Ppat (Amidophosphoribosyltransferase), Mus musculus

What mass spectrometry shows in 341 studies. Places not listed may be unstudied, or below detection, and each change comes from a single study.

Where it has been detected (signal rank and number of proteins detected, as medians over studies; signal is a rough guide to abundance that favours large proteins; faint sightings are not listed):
NSC-34 cells  rank 510 of 6300 (1 study)
embryo  rank 580 of 5700 (1 study)
head  rank 610 of 5800 (1 study)
blood progenitor cells  rank 740 of 8300 (1 study)
posterior presomitic mesoderm  rank 720 of 7400 (1 study)
somites  rank 740 of 7500 (1 study)
anterior presomitic mesoderm  rank 740 of 7500 (1 study)
preCFU-E bone marrow progenitors  rank 580 of 4400 (1 study)
MIN6 cells  rank 690 of 5600 (2 studies)
retinal progenitor cells  rank 660 of 4700 (1 study)
neuroblastoma tumor  rank 920 of 8200 (2 studies, 660 to 1200)
Ba/F3 cells  rank 750 of 4900 (3 studies, 650 to 900)
Th2 cells  rank 910 of 7200 (2 studies, 780 to 1000)
gastruloids  rank 780 of 5000 (1 study)
ML-1 cells  rank 920 of 7000 (1 study)
activated splenocytes  rank 790 of 5000 (1 study)
preMegE bone marrow progenitors  rank 720 of 4200 (1 study)
N9 microglia  rank 900 of 6300 (1 study)
lymph node T cells  rank 990 of 7000 (1 study)
embryonic stem cells  rank 850 of 5000 (18 studies, middle half 770 to 980)
Hoxb8 progenitor cells  rank 850 of 4800 (1 study)
T cells  rank 970 of 6100 (3 studies, 740 to 1300)
pre-B cells  rank 710 of 3100 (1 study)
neural progenitor cells  rank 1100 of 6300 (1 study)
pancreatic epithelial cells  rank 1000 of 5400 (1 study)
CGR8 cells  rank 1100 of 6000 (1 study)
nucleus pulposus  rank 940 of 4300 (1 study)
cytotoxic T cells  rank 1200 of 6600 (5 studies, 1000 to 1400)
thymus  rank 1300 of 8000 (1 study)
spermatogonia  rank 1000 of 4600 (1 study)
hematopoietic progenitor cells  rank 1200 of 6600 (1 study)
reticulocytes  rank 690 of 2000 (1 study)
AML12 cells  rank 1200 of 5600 (2 studies, 1100 to 1200)
lung adenocarcinoma cells  rank 1200 of 5500 (1 study)
NIH-3T3 cells  rank 1200 of 5500 (4 studies, 1000 to 2400)
neocortex  rank 1200 of 5100 (1 study)
pluripotent stem cells  rank 1400 of 7000 (1 study)
T-cell blasts  rank 1100 of 4100 (1 study)
LLC cells  rank 1300 of 5500 (1 study)
CD8+ T cells  rank 1500 of 6700 (9 studies, middle half 1400 to 1800)
BV-2 cells  rank 1400 of 6000 (3 studies, 1300 to 1800)
IMG microglial cells  rank 1600 of 7700 (2 studies, 1400 to 1900)
pancreas  rank 1700 of 7900 (1 study)
spleen  rank 1600 of 7500 (7 studies, 1200 to 2300)
mIMCD-3 cells  rank 1300 of 4700 (1 study)
pancreatic islets  rank 1500 of 5900 (3 studies, 1300 to 1500)
small cell lung cancer cells  rank 1500 of 5700 (1 study)
lineage-negative bone marrow cells  rank 1300 of 4000 (1 study)
AML cells  rank 1600 of 5600 (1 study)
activated B cells  rank 1900 of 7800 (2 studies, 1300 to 2500)
bone marrow inflammatory monocytes  rank 1800 of 6700 (1 study)
MH22a cells  rank 1700 of 6300 (1 study)
embryonic fibroblasts  rank 1800 of 6500 (11 studies, middle half 1500 to 2900)
naive CD8+ T cells  rank 1500 of 4700 (2 studies, 1400 to 1700)
morula  rank 1300 of 3300 (1 study)
CD4+ T cells  rank 1900 of 7100 (7 studies, 1000 to 2400)
tibialis anterior muscle  rank 1200 of 3000 (1 study)
neural stem cells  rank 1300 of 3100 (1 study)
KPK cells  rank 1400 of 3700 (1 study)
bone marrow  rank 1600 of 4400 (4 studies, 1100 to 1800)
muscle stem cells  rank 2000 of 6900 (1 study)
alveolar type 2 cells  rank 1500 of 3700 (1 study)
glomeruli  rank 2400 of 9700 (1 study)
tail tendon  rank 1200 of 2300 (1 study)
LM3 cells  rank 1900 of 5800 (1 study)
spinal cord neural stem cells  rank 1900 of 5400 (1 study)
peritoneal exudate cells  rank 1800 of 4700 (1 study)
ovary  rank 2100 of 6900 (2 studies, 1300 to 3000)
CT26 cells  rank 1200 of 2100 (1 study)
Neuro-2a cells  rank 1900 of 5500 (2 studies, 1500 to 2400)
kidney  rank 2000 of 6300 (10 studies, middle half 1700 to 2400)
lung tumor-derived cells  rank 1100 of 1800 (1 study)
spleen T cells  rank 1500 of 3300 (1 study)
testis  rank 2200 of 7200 (5 studies, 1000 to 2900)
liver sinusoidal endothelial cells  rank 2100 of 6500 (1 study)
kidney medullary cells  rank 1800 of 4200 (1 study)
spleen B cells  rank 2100 of 5900 (2 studies, 1900 to 2300)
kidney cortex  rank 1200 of 1800 (1 study)
liver  rank 2100 of 5700 (40 studies, middle half 2000 to 2500)
cancer-associated fibroblasts  rank 2100 of 5500 (1 study)
C2C12 cells  rank 2200 of 6100 (2 studies, 1900 to 2600)
peritoneal mast cells  rank 2000 of 4700 (1 study)
marginal zone B cells  rank 2000 of 4900 (1 study)
splenic marginal zone B cells  rank 2000 of 4900 (1 study)
brain endothelial cells  rank 2500 of 7200 (1 study)
forearm bone  rank 2300 of 6400 (1 study)
MPC3 cells  rank 1500 of 2500 (1 study)
3T3-L1 adipocytes  rank 1600 of 3000 (1 study)
cortical astrocytes  rank 2400 of 6500 (1 study)
immortalized bone marrow-derived macrophages  rank 1900 of 3900 (4 studies, 740 to 2300)
calvaria  rank 2000 of 4600 (1 study)
B cells  rank 2300 of 6000 (3 studies, 930 to 2800)
RAW264.7 cells (Mus musculus with Streptococcus suis)  rank 1600 of 2800 (1 study)
embryonic cerebral cortex  rank 2400 of 6200 (2 studies, 2200 to 2600)
B16 cells  rank 2300 of 5600 (1 study)
primary myoblasts  rank 2400 of 6000 (1 study)
pelvis  rank 2400 of 6100 (1 study)
naive CD4+ T cells  rank 1700 of 3100 (1 study)
heart left ventricle  rank 2300 of 5100 (2 studies, 1800 to 2700)
femur  rank 2500 of 6200 (1 study)
lung fibroblasts  rank 2700 of 7100 (1 study)
Th17 cells  rank 2500 of 6000 (1 study)
Hepa 1-6 cells  rank 2800 of 7800 (1 study)
hematopoietic stem cells  rank 2200 of 4900 (2 studies, 800 to 3700)
cardiac outflow tract  rank 2600 of 6200 (1 study)
hepatocytes  rank 2900 of 7700 (2 studies, 1700 to 4100)
KP-1 cells  rank 2000 of 3600 (1 study)
blood plasma  rank 1600 of 2400 (1 study)
lens fiber cells  rank 1600 of 2400 (1 study)
heart  rank 2300 of 4700 (14 studies, middle half 2000 to 2500)
peritoneal macrophages  rank 2800 of 6800 (1 study)
colon  rank 3100 of 8200 (4 studies, 1800 to 3900)
primary neurons  rank 3300 of 9200 (1 study)
iKras PDAC cells  rank 2500 of 5100 (1 study)
left atrium  rank 2500 of 5300 (2 studies, 2300 to 2700)
nucleus accumbens  rank 2600 of 5400 (1 study)
midbrain  rank 2500 of 5100 (1 study)
small intestine epithelium  rank 2500 of 4900 (1 study)
small intestine  rank 2900 of 6900 (1 study)
pancreatic cancer cells  rank 3000 of 7100 (1 study)
kidney tubules  rank 2800 of 6100 (2 studies, 2500 to 3100)
NCU10K cells  rank 2200 of 3600 (1 study)
striatum  rank 2900 of 6500 (5 studies, 2400 to 4300)
right atrium  rank 2700 of 5500 (2 studies, 2400 to 3000)
kidney glomerulus  rank 3400 of 8800 (1 study)
peripheral nerve  rank 2000 of 2900 (1 study)
prefrontal cortex  rank 2900 of 6200 (3 studies, 2700 to 3500)
bone marrow neutrophils  rank 2400 of 4200 (1 study)
induced regulatory T cells  rank 2300 of 3800 (1 study)
bone marrow monocytes  rank 2400 of 4100 (1 study)
hippocampus  rank 2900 of 5800 (15 studies, middle half 2400 to 3700)
distal colon  rank 2900 of 6000 (1 study)
gastrocnemius muscle  rank 2600 of 4700 (2 studies)
Pfa1 cells  rank 2400 of 4100 (1 study)
soleus muscle  rank 2700 of 5000 (3 studies, 2400 to 3400)
thalamus  rank 3700 of 8800 (1 study)
right ventricle  rank 2700 of 4900 (3 studies, 2400 to 2800)
glomerulus  rank 2900 of 5300 (2 studies, 2200 to 3500)
stomach  rank 3500 of 7700 (3 studies, 1900 to 3700)
left ventricle  rank 2800 of 4900 (4 studies, 2100 to 3100)
cerebral cortex  rank 3400 of 7000 (5 studies, 1200 to 4300)
retina  rank 3300 of 6800 (2 studies, 3200 to 3500)
skeletal muscle  rank 2600 of 4200 (6 studies, 1300 to 3000)
forebrain  rank 3500 of 7600 (1 study)
brain  rank 3300 of 6600 (19 studies, middle half 2800 to 3600)
intestine  rank 3200 of 6200 (2 studies, 2500 to 3900)
GT1-7 cells  rank 2500 of 3700 (1 study)
fibroblasts  rank 3300 of 6400 (2 studies, 1800 to 4800)
hypothalamus  rank 3500 of 7100 (2 studies, 3400 to 3600)
podocytes  rank 3100 of 5500 (2 studies, 1800 to 4400)
ileum  rank 3300 of 6100 (1 study)
spinal cord  rank 3100 of 5400 (2 studies, 2300 to 3900)
large intestine  rank 3600 of 7300 (1 study)
visceral adipose tissue  rank 4000 of 8700 (1 study)
subcutaneous adipose tissue  rank 4000 of 8700 (1 study)
bEnd.3 cells  rank 3200 of 5600 (1 study)
splenic red pulp macrophages  rank 3500 of 6400 (1 study)
lung  rank 3600 of 7000 (9 studies, middle half 2900 to 3800)
liver endothelial cells  rank 2800 of 4100 (1 study)
cortex  rank 2900 of 4200 (1 study)
proximal colon  rank 3500 of 5900 (1 study)
brown adipose tissue  rank 3400 of 5600 (4 studies, 2900 to 4000)
hepatoma cells  rank 4300 of 8600 (1 study)
cortical neurons  rank 3200 of 4700 (3 studies, 2300 to 3800)
spinal cord macrophages  rank 4300 of 8400 (1 study)
spinal cord stem cell cultures  rank 3300 of 4900 (1 study)
cerebellum  rank 3800 of 6600 (3 studies, 3400 to 4000)
mast cells  rank 4000 of 6600 (1 study)
thoracic aorta  rank 4400 of 7900 (1 study)
preosteoclasts  rank 3700 of 5600 (1 study)
adipose tissue  rank 4000 of 6500 (1 study)
hippocampal neurons  rank 4600 of 8000 (1 study)
intestinal epithelial cells  rank 4400 of 7300 (1 study)
blood myeloid cells  rank 4000 of 6000 (1 study)
microglia  rank 4400 of 6800 (4 studies, 1200 to 5300)
gonadal white adipocytes  rank 5000 of 7600 (1 study)

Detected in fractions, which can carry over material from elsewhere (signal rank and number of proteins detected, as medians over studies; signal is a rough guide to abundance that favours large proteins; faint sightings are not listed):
MIN6 cells, culture medium  rank 180 of 1100 (1 study)
mesothelial cells, cytosol  rank 520 of 4200 (1 study)
stem cells, chromatin  rank 740 of 4300 (1 study)
bone marrow, cytoplasm  rank 1200 of 7300 (1 study)
small intestinal epithelial cells, cytosol  rank 1000 of 4900 (1 study)
MH-S cells, extracellular vesicles  rank 970 of 4300 (1 study)
C2C12 cells, cytoplasm  rank 1800 of 6900 (1 study)
bone marrow, membranes  rank 2300 of 8900 (1 study)

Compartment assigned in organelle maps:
cytoplasm  liver

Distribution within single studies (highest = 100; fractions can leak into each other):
podocytes 100, glomerular endothelial cells 24
BV-2 cells 100, microglia 12, cultured microglia 6
bone marrow 100, spleen 82, skeletal muscle 48, small intestine 44, down to gonadal adipose tissue 20
fractions of 4T1 cells: large extracellular vesicles 100, small extracellular vesicles 66, 2800 g pellet 66, blebbisomes 55, down to motile vesicles 31

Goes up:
LPS + IL-4 stimulation vs naive, in primary B cells from mouse lymph nodes, activated in culture: 3.3-fold (n=3)
activated vs naive, in primary B cells from mouse lymph nodes: 3.3-fold (n=3)
LPS and IL-4 (24 h) vs naive, in CD19+ B cells sorted from lymph nodes of adult C57BL/6 mice: 2.1-fold (n=3)
anti-CD40 (40 h) vs naive, in B cells purified from lymph nodes of adult C57BL/6 mice: 1.8-fold (n=3)
anti-CD40 + IL-4 (40 h) vs naive, in B cells purified from lymph nodes of adult C57BL/6 mice: 2.3-fold (n=3)
anti-IgM (40 h) vs naive, in B cells purified from lymph nodes of adult C57BL/6 mice: 4.2-fold (n=3)
anti-IgM + anti-CD40 (40 h) vs naive, in B cells purified from lymph nodes of adult C57BL/6 mice: 4.7-fold (n=3); this study has 2 more such comparisons
CD3/CD28 stimulation for 48 h vs not stimulated, Foxk1 knockout, in CD8+ T cells from wild-type mice: 3-fold (n=4)
day 3 vs day 0 of reprogramming, wild-type, in mouse embryonic fibroblasts and early iPSC colonies during reprogramming with Yamanaka factors: 5.9-fold (n=3)
day 3 vs day 0 of reprogramming, CYLD-deficient, in mouse embryonic fibroblasts and early iPSC colonies during reprogramming with Yamanaka factors: 4.9-fold (n=3)
hypoxia (2% O2, 7 days) vs normoxia (20% O2), in mouse E14 embryonic stem cells cultured without feeders: 1.8-fold (n=2)
extracellular lipid IVa vs extracellular Kdo2-lipid A (1 ng/mL, 24 h), in immortalized bone-marrow-derived macrophages from mice: 1.6-fold (n=3)
24 h activation with anti-CD3/CD28 vs resting, young mice, in naive CD4+ T cells purified from spleens of mice: 1.7-fold (n=3)
anoxia vs normoxia, both in soft collagen matrix, in NIH 3T3 mouse fibroblasts embedded in 3D collagen type I matrices: 1.8-fold (n=3)
siRNA knockdown vs negative control siRNA, in cultured NG2-positive pericytes from mouse skin: 2.2-fold (n=3)
Maea conditional knockout vs wild type, in sorted blood reticulocytes of mice: 1.8-fold (n=3)
Ube2h conditional knockout vs wild type, in sorted blood reticulocytes of mice: 2.1-fold (n=3)
Ypel5 conditional knockout vs wild type, in sorted blood reticulocytes of mice: 1.7-fold (n=3)
Ube2h conditional knockout (Vav1-Cre) vs wild type, in sorted blood reticulocytes of mice: 2.3-fold (n=3)
Maea conditional knockout (Vav1-Cre) vs wild type, in sorted blood reticulocytes of mice: 2.7-fold (n=2)

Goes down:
trametinib plus nintedanib (7 days) vs untreated, in secreted proteins in concentrated culture supernatant of mouse 9091 pancreatic cancer cells: 6.8-fold (n=3)
Myc knockout vs control, in splenic follicular B cells from mice, sorted and activated in culture with anti-IgM and IL-4 for 24 h: 1.8-fold (n=3)
FOXO inhibitor vs none, both with L-carnitine under mTOR inhibitor for 5 days, in single pre-implantation mouse embryos: 1.7-fold (n=5)
Compound 27 Elovl1 inhibitor (7 days) vs vehicle, in membrane fraction of bone marrow cells from INR leukemic mice co-cultured with bone marrow endothelial cells: 1.6-fold (n=3)
24 h starvation vs untreated, in cultured Kras-driven mouse cancer cells (PMXS vector control line): 1.6-fold (n=3)
C. rodentium-attached vs non-attached cells, wild-type infection at 6 dpi, in EpCAM+ colonic epithelial cells sorted from distal colon of C57BL/6 mice: 1.5-fold (n=3)
C. rodentium-attached vs non-attached cells, CRM12 infection at 6 dpi, in EpCAM+ colonic epithelial cells sorted from distal colon of C57BL/6 mice: 1.3-fold (n=3)
ZNG1 mutant vs wild type, both with Beng50, in cultured mouse cells with mutant ZNG1 vs cultured mouse cells with wild-type ZNG1: 2.1-fold (n=4)
Usp30 knockout vs wild type, IL-2 maintained, in in vitro activated cytotoxic T lymphocytes from mouse, maintained in IL-2: 1.5-fold (n=4)
Usp30 knockout vs wild type, both restimulated with anti-CD3 for 4.5 h plus cycloheximide, in in vitro activated cytotoxic T lymphocytes from mouse, maintained in IL-2: 1.5-fold (n=4)
CYLD-deficient vs wild-type, day 3 of reprogramming, in mouse embryonic fibroblasts and early iPSC colonies during reprogramming with Yamanaka factors: 2.7-fold (n=3)
CYLD-deficient vs wild-type, day 4 of reprogramming, in mouse embryonic fibroblasts and early iPSC colonies during reprogramming with Yamanaka factors: 2.1-fold (n=3)
96 h vs 0 h, in mouse embryonic stem cell-derived gastruloids: 1.6-fold (n=3)
120 h vs 0 h, in mouse embryonic stem cell-derived gastruloids: 1.6-fold (n=3)
6-AN/Cys@ZIF-8 (24 h) vs untreated, in mouse Hepa1-6 hepatoma cells: 1.9-fold (n=4)
day 4 neutrophils vs day 0 progenitors, control cells, in neutrophils differentiated from mouse Hoxb8 cells for 4 days vs mouse Hoxb8 cell-derived progenitors, before differentiation: 38-fold (n=3)
Pam3CSK4 (100 ng/mL, 6 h) vs untreated, in immortalized bone-marrow-derived macrophages from mice: 1.6-fold (n=3)
Pam3CSK4 priming then transfected Kdo2-lipid A vs untreated, in immortalized bone-marrow-derived macrophages from mice: 2.3-fold (n=3)
Pam3CSK4 priming then transfected lipid IVa vs untreated, in immortalized bone-marrow-derived macrophages from mice: 1.6-fold (n=3)
IgE and IL-33 vs untreated, in cultured primary mouse mast cells: 1.8-fold (n=4)
IL-4 and IL-33 vs untreated, in cultured primary mouse mast cells: 1.7-fold (n=4)
E15.5 vs E14, in neocortex lysate of CD-1 mice: 1.7-fold (n=3)
postnatal day 15 vs day 10, in oocytes isolated from mouse ovaries: 2.9-fold (n=6)
ERK inhibitor (24 h) vs DMSO, in primary myoblasts isolated from mouse gastrocnemius muscle and expanded in culture: quantified only in DMSO control (n=3)
4 weeks vs 1 week of age, in spleen of C57BL/6J mice: 2-fold (n=10)
8 weeks vs 4 weeks of age, in spleen of C57BL/6J mice: 1.6-fold (n=10)

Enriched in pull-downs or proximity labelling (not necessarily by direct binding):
wild-type bait pull-down vs control pull-down, in affinity pull-downs from cultured mouse cells: quantified only in wild-type bait (n=3)
anti-GR pull-down vs IgG pull-down, in wild-type cells, in anti-GR ChIP pull-downs from mouse embryonic fibroblasts: quantified only in wild-type GR (n=3)
HRP-coated E. coli phagosome labeling vs unlabeled E. coli control, in phagosome lumen proximity-labeling pull-downs from immortalized mouse bone marrow-derived macrophages: 2.2-fold (n=3)
hydroxylamine-treated vs no-hydroxylamine control, untreated cells, in acyl-biotin exchange pull-downs from immortalized mouse bone marrow-derived macrophages: 3.8-fold (n=3)
hydroxylamine-treated vs no-hydroxylamine control, LPS-stimulated cells, in acyl-biotin exchange pull-downs from immortalized mouse bone marrow-derived macrophages: 4.1-fold (n=3)

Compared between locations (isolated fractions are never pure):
MoVes vs small EVs, in extracellular vesicles from mouse 4T1 breast cancer cells: 1.7-fold lower (n=3)
MoVes vs large EVs, in extracellular vesicles from mouse 4T1 breast cancer cells: 3.4-fold lower (n=3)
CD11b-high vs CD11b-low precursors, both from control mice, in Mus musculus bone marrow monocytes: 1.7-fold lower (n=4)
kidney vs brain, in Mus musculus: 1.5-fold higher (n=2)
kidney vs brain, in Mus musculus: 1.4-fold higher (n=2)
abscess vs cortex, 4 days post infection, in Mus musculus: quantified only in Cortex 4 dpi (n=3)
liver vs brain, in Mus musculus: 1.4-fold higher (n=2)
lung vs liver, ZT10, in Mus musculus nuclear extract: 2.8-fold lower (n=3)
pDC vs cDC2, in Mus musculus: 1.8-fold lower (n=4)
podocytes vs endothelial cells, in Mus musculus: 3.2-fold higher (n=5)
exosomes vs parental cell lysate, in Mus musculus T-cell blasts: 2.2-fold lower (n=3)
exosomes vs parental cell lysate, in Mus musculus T-cell blasts: 2-fold lower (n=3)